# Saccharomyces cerevisiae SNX4 – Sorting nexin-4 [P47057]

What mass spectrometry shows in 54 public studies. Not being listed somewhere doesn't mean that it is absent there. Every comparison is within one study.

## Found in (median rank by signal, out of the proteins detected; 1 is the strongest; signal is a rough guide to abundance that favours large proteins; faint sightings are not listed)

- meiotic cells; rank 830 of 2600 (1 study)
- colonies; rank 1300 of 2500 (1 study)
- cultured cells; rank 1800 of 3700 (45 studies, middle half 1400 to 2100)

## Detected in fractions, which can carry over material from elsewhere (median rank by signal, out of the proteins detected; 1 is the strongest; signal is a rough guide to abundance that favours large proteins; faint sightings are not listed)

- cultured cells, chromatin; rank 1100 of 4600 (1 study)

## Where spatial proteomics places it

- endosome; yeast cells

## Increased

- stationary phase vs logarithmic phase, both in YPD medium, in Saccharomyces cerevisiae cells: quantified only in YPD stationary (n=2)
- tunicamycin (4 h) vs untreated, in wild-type Saccharomyces cerevisiae cells grown in SCD medium: 2.5x (n=4)
- tunicamycin (4 h) vs untreated, in rpn4 deletion cells, in wild-type Saccharomyces cerevisiae cells grown in SCD medium: 2.5x (n=4)
- nitrogen limitation (C/N 50) vs carbon limitation, in Saccharomyces cerevisiae chemostat cultures at dilution rate 0.2 per hour: 1.4x (n=2)
- 8 mM DTT (2 h) vs untreated, in whole-cell homogenate of Saccharomyces cerevisiae (strain SSY122) cells grown in SCD medium: 3.3x (n=3)
- 2 ug/ml tunicamycin (3 h) vs untreated, in whole-cell homogenate of Saccharomyces cerevisiae (strain SSY122) cells grown in SCD medium: 3.1x (n=3)
- ethanol vs glucose as carbon source, wild type, in Saccharomyces cerevisiae cells: 8.7x (n=4)
- 37 °C vs 23 °C in wild type, in mitochondria isolated from Saccharomyces cerevisiae YPH499 cells: 1.6x (n=4)

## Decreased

- 46 °C for 30 min vs 25 °C, in soluble fraction of Saccharomyces cerevisiae cultures: quantified only in 25 °C (n=3)

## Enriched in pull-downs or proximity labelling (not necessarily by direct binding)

- eGFP-Atg8 pull-down vs untagged control, in anti-GFP pull-downs from rapamycin-treated Saccharomyces cerevisiae cells: 2.3x (n=4)
- His-Hsc82 pull-down vs untagged strain pull-down, in cobalt-affinity pull-downs from UV-irradiated Saccharomyces cerevisiae W303 cells: quantified only in His-Hsc82 WT (n=3)
- Pwp2-GFP pull-down vs GFP alone, both with empty vector, in GFP-Trap pull-downs from baker's yeast cells: quantified only in Pwp2 ev (n=4)
- Pwp2-GFP pull-down vs GFP alone, both with b2-DHFR clogger induced, in GFP-Trap pull-downs from baker's yeast cells: quantified only in Pwp2 clogger (n=4)